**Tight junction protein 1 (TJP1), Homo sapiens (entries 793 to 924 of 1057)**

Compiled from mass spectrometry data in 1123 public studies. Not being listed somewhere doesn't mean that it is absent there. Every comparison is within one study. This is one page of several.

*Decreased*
  day 28 of neuronal differentiation vs undifferentiated iPSCs, in human KOLF2.1J iPSCs differentiated into neurons in culture: 5× (n=5)
  day 4 of differentiation vs day 0 iPSCs, in human Ff-I01 iPSCs differentiated into hepatocyte-like cells in 2D culture: 1.3× (n=2)
  PMA vs untreated, in SNORD127-inactivated cells, in human K562 cells with SNORD127 gene inactivated: 1.5× (n=3)
  ATP6V1E1 knockdown vs non-targeting control, in lysosomes isolated by Lyso-IP from human K562 CRISPRi cells (total lysosomal extract): 2.6× (n=3)
  day 34 vs day 22 of differentiation, in kidney organoids differentiated from human induced pluripotent stem cells: 3× (n=3)
  differentiation day 2 (48 h) vs proliferating myoblasts (day -1), in immortalized human KM155C25 skeletal muscle satellite cells: 1.4× (n=3)
  differentiation day 3 (72 h) vs proliferating myoblasts (day -1), in immortalized human KM155C25 skeletal muscle satellite cells: 1.4× (n=3)
  idiopathic pulmonary fibrosis vs control, in lung tissue biopsies from adult patients: 1.8× (n=11)
  lung tumor vs normal tumor-adjacent tissue, in lung tissue of non-small cell lung cancer patients: 2.9× (n=25)
  CL1-5 cell line vs CL1-0 cell line, in membrane proteins from human lung adenocarcinoma cell lines: 1.6× (n=3)
  fibrotic honeycomb airways vs non-fibrotic control airways, in airway cells laser-microdissected from human lung tissue sections: 2× (n=6)
  formalin-fixed paraffin-embedded vs fresh frozen preservation, in WHO grade I meningioma tumour tissue from patients: 2.3× (n=8)
  dexamethasone plus spironolactone 10 µM vs solvent control, in human MM1.S multiple myeloma cells: 1.5× (n=4)
  E14 (1 µM, 18 h) vs DMSO, in human MM.1S multiple myeloma cells: 2.5× (n=4)
  PMA vs untreated, in human MO3.13 oligodendroglial cell line: 1.6× (n=3)
  day 21 neural stem cells vs day 0 iPSCs, in 3D neural stem cell spheroids derived from human SBAD2 iPSCs by neural induction vs human SBAD2 induced pluripotent stem cells: 1.6× (n=5)
  day 59 duct-like organoids vs day 13 pancreatic progenitors, in pancreatic cells differentiated in vitro from human embryonic stem cell line HUES8: 1.8× (n=3)
  KSFM vs MEM culture medium in RWPE-1 cells, in human RWPE-1 benign prostate epithelial cells: 1.8× (n=3)
  7 days after wounding vs 1 day after wounding, in full-thickness skin biopsies from leg wounds of healthy older adults: 1.4× (n=14)
  SW620 vs SW480 cells, in human SW620 colorectal adenocarcinoma cells vs human SW480 colorectal adenocarcinoma cells: 1.4× (n=3)
  day 90 vs day 60, in intact dorsal forebrain-enriched telencephalic organoids grown from human H9 embryonic stem cells: 1.3× (n=3)

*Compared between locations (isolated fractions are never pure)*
  late vs early endosomes, infected without amphotericin B, in Homo sapiens A549 cells: 4.7× lower (n=3)
  primary adipocytes vs stromal vascular fraction, in Homo sapiens: 2.6× lower (n=7)
  anion exchange early peak vs protein extract, in guanidine-HCl extracts of thoracic aortic aneurysm tissue from patients: 18× higher (n=3)
  anion exchange late peak vs early peak, in guanidine-HCl extracts of thoracic aortic aneurysm tissue from patients: 15× lower (n=3)
  anion exchange late peak vs protein extract, in guanidine-HCl extracts of thoracic aortic aneurysm tissue from patients: 5× lower (n=4)
  isolated cerebral vessels vs bulk cortical tissue, in cortical brain tissue of healthy adult humans: 3.1× higher (n=4)
  nucleus vs cytoplasm in mock-infected cells, in Homo sapiens cultured cells: 43× higher (n=4)
  heavy EVs vs small EVs, in conditioned medium of human DiFi colorectal cancer cells grown in a 3D hollow-fiber bioreactor: quantified only in Small EVs (n=4)
  non-vesicular fraction vs small EVs, in conditioned medium of human DiFi colorectal cancer cells grown in a 3D hollow-fiber bioreactor: quantified only in Small EVs (n=4)
  embryonic stem cells vs foreskin fibroblasts, in Homo sapiens: 5.1× higher (n=3)
  fibroblasts vs embryonic stem cells, in Homo sapiens: 1.8× lower (n=3)
  fibroblastic focus vs adjacent alveoli, in Homo sapiens: 4.9× lower (n=6)
  fibroblastic foci vs IPF alveoli, in laser-capture microdissected formalin-fixed lung tissue from humans: 5.5× lower (n=12)
  fibroblasts vs iPSCs, in Homo sapiens: 1.3× lower (n=3)
  nuclear vs cytoplasmic fraction, mock-infected, in Homo sapiens foreskin fibroblasts: 2.1× higher (n=3)
  plasma membrane vs crude membrane in HBMEC/ciB cells, in Homo sapiens HBMEC/ciB cells: 1.7× higher (n=3)
  HBMEC/ciB vs hCMEC/D3 plasma membrane, in Homo sapiens plasma membrane: 1.6× lower (n=3)
  plasma membrane vs crude membrane in hCMEC/D3 cells, in Homo sapiens hCMEC/D3 cells: 2.1× higher (n=3)
  HCT116 vs HCT15 cells, both with BSA vehicle, in Homo sapiens: 1.7× lower (n=6)
  nuclear fraction vs cytoplasmic fraction, in Homo sapiens HEK293F cells: 3.6× higher (n=4)
  microsomes vs cell lysate, in human HEK293T cells expressing cleavable epitope-tagged REEP5: 1.3× lower (n=3)
  microsomes vs cell lysate, in human HEK293T cells expressing cleavable epitope-tagged SEC61b: 1.7× lower (n=3)
  hepatic stellate cells vs hepatocytes, in Homo sapiens: 1.9× lower (n=3)
  HepG2 cells vs PH5CH hepatocytes, in Homo sapiens: 2.2× lower (n=3)
  HLE cells vs PH5CH hepatocytes, in Homo sapiens: 2× lower (n=3)
  HUVECs vs iPSCs, in Homo sapiens: 2.8× lower (n=3)
  hiPS cells vs HEK293 cells, both carrying inducible KRAB-dCas9, in Homo sapiens: 5.4× higher (n=3)
  neurites vs somata, wild-type ZNF804A, in Homo sapiens iPSC-derived cortical neurons: 2× higher (n=5)
  KURAMOCHI vs OVSAHO cells, in Homo sapiens: 1.6× higher (n=6)
  MoVes vs small EVs, in extracellular vesicles from human MDA-MB-231 breast cancer cells: 2.5× higher (n=3)
  nucleus vs whole cell input, in human neural stem cells: 4.1× higher (n=4)
  nucleus vs cytosol, in human neural stem cells: 7× higher (n=4)
  hSYN1::dTomato+ neurons vs SOX2::EGFP+ progenitors at day 40, in Homo sapiens: 2.4× lower (n=3)
  hSYN1::dTomato+ neurons vs SOX2::EGFP+ progenitors at day 60, in Homo sapiens: 2.6× lower (n=3)
  hSYN1::dTomato+ neurons vs SOX2::EGFP+ progenitors at day 90, in Homo sapiens: 2.1× lower (n=3)
  hSYN1::dTomato+ neurons vs SOX2::EGFP+ progenitors at day 120, in Homo sapiens: 2× lower (n=3)
  islets vs exocrine tissue, non-pregnant, in Homo sapiens: 1.7× lower (n=6)
  stroma vs tumor epithelium, in Homo sapiens: 4.1× lower (n=15)
  RKO cells vs iPSCs, in Homo sapiens: 1.6× lower (n=3)
  SCC-25 cells vs HSC-6 cells, in Homo sapiens: 1.8× lower (n=3)
  skull vs pelvis, in Homo sapiens: 3.6× higher (n=15)
  skull vs vertebra, in Homo sapiens: 1.6× higher (n=15)
  small extracellular vesicles vs cell lysate, in human SW480 colorectal cancer cells: 19× higher (n=3)
  large extracellular vesicles vs cell lysate, in human SW480 colorectal cancer cells: 22× higher (n=3)
  small membrane-bound remnants vs cell lysate, in human SW480 colorectal cancer cells: 8.2× higher (n=3)
  small extracellular vesicles vs cell lysate, in human SW620 colorectal cancer cells: 6.1× higher (n=3)
  large extracellular vesicles vs cell lysate, in human SW620 colorectal cancer cells: 5.6× higher (n=3)
  small membrane-bound remnants vs cell lysate, in human SW620 colorectal cancer cells: 2.8× higher (n=3)
  extracellular vesicles vs whole cell lysate, in Homo sapiens trophectoderm stem cells: 2.1× higher (n=6)

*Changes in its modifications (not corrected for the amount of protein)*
  S1051 phosphorylation (Q07157): HBSS starvation (1 h) vs fed DMEM, in human A549 cells: 3.5× higher (n=6)
  S1051 phosphorylation (Q07157): 10% serum (10 min) vs untreated, in human BT-474 cells: 2.2× lower (n=4)
  S1051 phosphorylation (Q07157): VEGFA (5 min) vs untreated, in human coronary artery endothelial cells in culture: quantified only in VEGFA 5 min (n=4)
  S1051 phosphorylation (Q07157): USP7 inhibitor (2 h) vs untreated, in human retinal pigment epithelial cells: 1.5× higher (n=3)
  S1051 phosphorylation (Q07157): USP7 inhibitor (4 h) vs untreated, in human retinal pigment epithelial cells: 1.6× higher (n=2)
  S1051 phosphorylation (Q07157): okadaic acid vs untreated, in human retinal pigment epithelial cells: 2.4× higher (n=3)
  S1051 phosphorylation (Q07157): DYRK1A(WT)-SFB overexpression vs parental, in human RPE-1 retinal pigment epithelial cells: 1.8× higher (n=4)
  S1051 phosphorylation (Q07157): kinase-dead DYRK1A(K188R)-SFB vs wild-type DYRK1A-SFB overexpression, in human RPE-1 retinal pigment epithelial cells: 1.9× lower (n=4)
  S1065 phosphorylation (Q07157): 10% serum (10 min) vs untreated, in human cardiac myocytes (HCM) in culture: 4.2× higher (n=4)
  S1111 phosphorylation (Q07157): HBSS starvation (1 h) vs fed DMEM, in human A549 cells: 2.6× higher (n=6)
  S1111 phosphorylation (Q07157): 10% serum (10 min) vs untreated, in human BT-474 cells: 2.2× lower (n=4)
  S1111 phosphorylation (Q07157): 10% serum (10 min) vs untreated, in human DLD-1 cells: 1.8× lower (n=4)
  S1111 phosphorylation (Q07157): Salmonella infection (30 min) vs uninfected, in human HCT116 cells: 3.3× higher (n=3)
  S1111 phosphorylation (Q07157): Salmonella infection (2 h) vs uninfected, in human HCT116 cells: 2.2× higher (n=3)
  S1123 phosphorylation (Q07157): DYRK1A(WT)-SFB overexpression vs parental, in human RPE-1 retinal pigment epithelial cells: 1.5× lower (n=4)
  S1142 phosphorylation (Q07157): Prostetin (250 nM, 1 h) vs DMSO, both stimulated with bFGF, in human D425 medulloblastoma cells: 1.5× lower (n=3)
  S1180 phosphorylation (Q07157): 10% serum (10 min) vs untreated, in human ML-1 cells: 6.4× higher (n=4)
  S1198 phosphorylation (Q07157): 10% serum (10 min) vs untreated, in human DLD-1 cells: 1.7× higher (n=4)
  S125 phosphorylation (Q07157): okadaic acid vs untreated, in human retinal pigment epithelial cells: 1.4× lower (n=3)
  S125 phosphorylation (Q07157): 2 µM rosiglitazone vs solvent control, in differentiated human SGBS adipocytes at day 12: 2.2× lower (n=4)
  S125 phosphorylation (Q07157): MRTX1257 (24 h) vs DMSO, in human SW837 colorectal cancer cells: 1.6× higher (n=4)
  S125 and/or S131 phosphorylation (Q07157): CT45 siRNA vs control siRNA, untreated, in human 59M ovarian cancer cells: 2.5× higher (n=4)
  S125 and/or S131 phosphorylation (Q07157): DYRK1B-SFB overexpression (doxycycline, 36 h) vs DYRK1B control line, in human RPE1 epithelial cells: 1.3× higher (n=2)
  S1276 phosphorylation (Q07157): USP7 inhibitor (2 h) vs untreated, in human retinal pigment epithelial cells: 1.3× higher (n=3)
  S1276 phosphorylation (Q07157): USP7 inhibitor (4 h) vs untreated, in human retinal pigment epithelial cells: 1.8× higher (n=2)
  S1276 phosphorylation (Q07157): okadaic acid vs untreated, in human retinal pigment epithelial cells: 3.2× higher (n=3)
  S1278 phosphorylation (Q07157): HBSS starvation (1 h) vs fed DMEM, in human A549 cells: 4.4× higher (n=6)
  S1278 phosphorylation (Q07157): brigatinib (2.5 µM, 24 h) vs untreated, in human OVCAR-8 ovarian cancer cells: 4.8× lower (n=3)
  S1278 phosphorylation (Q07157): vvDD-IL2 vaccinia virus infection vs mock, in human PANC-1 pancreatic carcinoma cells: 1.5× lower (n=4)
  S1278 phosphorylation (Q07157): USP7 inhibitor (4 h) vs untreated, in human retinal pigment epithelial cells: 1.9× higher (n=2)
  S1278 phosphorylation (Q07157): okadaic acid vs untreated, in human retinal pigment epithelial cells: 3.3× higher (n=3)
  S1278 phosphorylation (Q07157): 4 days vs 0 min of differentiation, in human pluripotent stem cells differentiating into cerebral organoids: 1.6× lower (n=4)
  S1278 phosphorylation (Q07157): 8 days vs 0 min of differentiation, in human pluripotent stem cells differentiating into cerebral organoids: 1.6× lower (n=4)
  S131 phosphorylation (Q07157): okadaic acid vs untreated, in human retinal pigment epithelial cells: 1.4× lower (n=3)
  S131 phosphorylation (Q07157): 2 µM rosiglitazone vs solvent control, in differentiated human SGBS adipocytes at day 12: 2.2× lower (n=4)
  S1366 phosphorylation (Q07157): Salmonella infection (2 h) vs uninfected, in human HCT116 cells: 2.3× lower (n=3)
  S1366 phosphorylation (Q07157): Salmonella infection for 2 h vs 30 min, in human HCT116 cells: 1.8× lower (n=3)
  S1366 phosphorylation (Q07157): 10% serum (10 min) vs untreated, in human ML-1 cells: 1.5× higher (n=4)
  S1413 phosphorylation (Q07157): 4 days vs 0 min of differentiation, in human pluripotent stem cells differentiating into cerebral organoids: 1.4× lower (n=4)
  S1413 phosphorylation (Q07157): 8 days vs 0 min of differentiation, in human pluripotent stem cells differentiating into cerebral organoids: 2× lower (n=4)
  S144 phosphorylation (Q07157): Prostetin (250 nM, 1 h) vs DMSO, both stimulated with bFGF, in human D425 medulloblastoma cells: 4× higher (n=3)
  S1462 phosphorylation (Q07157): 10% serum (10 min) vs untreated, in human ML-1 cells: 4.9× lower (n=4)
  S1468 phosphorylation (Q07157): 10% serum (10 min) vs untreated, in human cardiac myocytes (HCM) in culture: 2.7× lower (n=4)
  S1570 phosphorylation (Q07157): Salmonella infection (30 min) vs uninfected, in human HCT116 cells: 2.7× higher (n=3)
  S1570 phosphorylation (Q07157): Salmonella infection (2 h) vs uninfected, in human HCT116 cells: 2.4× higher (n=3)
  S1570 phosphorylation (Q07157): 10% serum (10 min) vs untreated, in human ML-1 cells: 1.8× lower (n=4)
  S1579 phosphorylation (Q07157): 10% serum (10 min) vs untreated, in human DLD-1 cells: 1.8× lower (n=4)
  S1579 phosphorylation (Q07157): cisplatin for 24 h vs untreated, V5 control cells, in human OVCAR5 ovarian cancer cells: 2.4× lower (n=4)
  S1579 phosphorylation (Q07157): cisplatin for 24 h vs untreated, V5-CT45 cells, in human OVCAR5 ovarian cancer cells: 3.4× lower (n=4)
  S1579 phosphorylation (Q07157): 2 µM rosiglitazone vs solvent control, in differentiated human SGBS adipocytes at day 12: 2.2× lower (n=4)
  S1579 phosphorylation (Q07157): differentiated adipocytes (solvent) vs preadipocytes, in differentiated human SGBS adipocytes at day 12 vs human SGBS preadipocytes: 2.4× higher (n=4)
  S1617 phosphorylation (Q07157): 10% serum (10 min) vs untreated, in human DLD-1 cells: 2.9× higher (n=4)
  S1617 phosphorylation (Q07157): MRTX1257 (24 h) vs DMSO, in human NCI-H358 lung cancer cells: 1.3× lower (n=4)
  S1617 phosphorylation (Q07157): Salmonella infection (30 min) vs uninfected, in human HCT116 cells: 1.7× higher (n=3)
  S1617 phosphorylation (Q07157): Salmonella infection (2 h) vs uninfected, in human HCT116 cells: 1.6× higher (n=3)
  S1617 phosphorylation (Q07157): advanced heart failure vs non-failing control, in left ventricle myocardium of adult humans: 1.9× higher (n=8)
  S1617 phosphorylation (Q07157): FGF4 (1 h) vs untreated, in human MCF-7 breast cancer cells: 1.9× higher (n=3)
  S1617 phosphorylation (Q07157): cisplatin for 24 h vs untreated, V5 control cells, in human OVCAR5 ovarian cancer cells: 2.3× lower (n=4)
  S1617 phosphorylation (Q07157): GLP-1 (100 nM) vs buffer with 10 mM glucose, in human pancreatic islets from an organ donor: 2.8× lower (n=4)
  S1617 phosphorylation (Q07157): semaglutide (100 nM) vs buffer with 10 mM glucose, in human pancreatic islets from an organ donor: 3.2× lower (n=4)
  S1617 phosphorylation (Q07157): DYRK1B-SFB overexpression (doxycycline, 36 h) vs DYRK1B control line, in human RPE1 epithelial cells: 1.5× higher (n=2)
  S1617 phosphorylation (Q07157): DYRK1A(WT)-SFB overexpression vs parental, in human RPE-1 retinal pigment epithelial cells: 2.4× higher (n=4)